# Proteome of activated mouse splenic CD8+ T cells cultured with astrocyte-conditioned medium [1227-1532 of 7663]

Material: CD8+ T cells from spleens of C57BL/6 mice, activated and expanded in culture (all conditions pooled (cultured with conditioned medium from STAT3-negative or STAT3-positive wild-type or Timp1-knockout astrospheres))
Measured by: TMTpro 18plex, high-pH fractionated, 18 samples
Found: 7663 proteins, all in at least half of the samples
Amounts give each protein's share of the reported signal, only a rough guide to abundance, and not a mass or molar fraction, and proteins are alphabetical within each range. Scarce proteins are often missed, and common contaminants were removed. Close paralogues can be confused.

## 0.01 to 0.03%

Aatf
Abcc1
Acad11
Acad9
Acadm
Acsl5
Agpat3
Ahcyl1
Akr1b8
Aldh4a1
Ampd2
Ap1b1
Ap2a2
Ap3m1
Aprt
Arhgap17
Arid2
Armc8
Arpc5
Arrb2
Ash2l
Atad1
Atad2
Atg7
Atp2a3
Atxn10
B4galnt1
Banf1
Bclaf1
Bin1
Bin2
Bms1
Bub1b
Capzb
Card11
Cbx3
Cc2d1b
Ccnt1
Cdc23
Cdc40
Cdk5rap2
Cebpz
Cenpe
Cep170
Cep55
Cert1
Chd1
Cherp
Chsy3
Chtf18
Cisd1
Clic1
Clic4
Coro1b
Cox4i1
Cpne3
Cpsf2
Cpsf6
Cstf1
Cstf2
Ctsz
Cwc22
Cyb5r3
Dap3
Ddx52
Decr1
Dhrs1
Dhrs4
Dhx58
Dhx8
Dido1
Dld
Dnaja1
Dut
Eci2
Efl1
Eif2a
Eif2b3
Eif3l
Eif4a2
Elmo2
Eloa
Elp2
Entpd1
Epb41
Erbin
Ercc6l
Esf1
Exoc1
Exoc5
Exoc8
Faf1
Fanci
Fdps
Fdxr
Fhod1
Galnt2
Gclm
Gimap9
Gls
Gmfg
Gne
Gnpda1
Gpx4
Grb2
Gsr
Gtpbp1
Gzme
H2az2/H2az1
Helb
Herc1
Herc4
Hip1
Hnrnpdl
Hprt1
Hsdl2
Hspa4l
Impdh1
Inf2
IntS13
Ints4
Ipo4
Itga6
Kdm1a
Kdm3b
Kif20b
Kifc1
Kpna3
Lars2
Lgals3
Lig3
Lman1
Lrrc40
Lrrc59
Lrrc8c
Mad1l1
Mapk1
Mark2
Mdc1
Memo1
Morf4l1
Mphosph10
Mprip
Mrpl15
Mrps22
Mrps31
Mrps35
Mrps5
Myo1e
Naglu
Nans
Nck1
Ncoa5
Ndufaf2
Nek9
Nfs1
Niban2
Nif3l1
Nipsnap2
Nisch
Nln
Nmt1
Nop2
Nrcam
Nsdhl
Nsfl1c
Nt5dc1
Nudc
Nup160
Nup54
Nup85
Nup88
Oat
Pacsin2
Pak1ip1
Papola
Parp12
Pcf11
Pdcl3
Pes1
Pgam5
Phldb1
Pigs
Pik3r1
Pml
Pmpca
Pmpcb
Pnp
Poldip2
Polr1b
Pop1
Ppa1
Ppie
Ppp1r18
Ppp1r9b
Ppp2r5d
Ppp6c
Prdx2
Prdx3
Prodh
Prp4k
Psap
Pspc1
Pstpip1
Pum3
Pwp2
Rab10
Rab1b
Rab7a
Rai14
Rars2
Rbl1
Rbm22
Rbm27
Rbm39
Rcn1
Rexo2
Rexo4
Rfc4
Ripk1
Rnf40
Rnmt
Rnps1
Rpf2
Rpl10/Rpl10l
Rpl15
Rpl18a
Rpl23
Rpl28
Rps12
Rps17
Rps18
Rps20
Rps6ka1
Rps8
Rrs1
Sap18
Sardh
Satb1
Sbds
Sbf1
Scyl1
Seh1l
Selenbp1/Selenbp2
Septin11
Septin2
Setd3
Sh3bp1
Sh3gl1
Slfn9
Slmap
Smarcd2
Snrnp40
Snx1
Spen
Srm
Stag1
Stat2
Stub1
Stx18
Stxbp2
Tagln2
Tbca
Tbcb
Tfip11
Thada
Thoc5
Thumpd3
Tkfc
Tm9sf2
Tmem43
Tomm34
Trim25
Triobp
Tsnax
Tsr1
Ttc39b
Ttll12
Txnl1
U2af2
Uba3
Ube2m
Ufl1
Ugdh
Unc45a
Urb1
Usp19
Usp25
Usp39
Usp8
Vasp
Vps26b
Vps36
Was
Wdr11
Wdr33
Wdr36
Wdr43
Wdr44
Wdr75
Ybx1
Ythdf3
Zbp1
Zc3h7b
Zpr1
Zzef1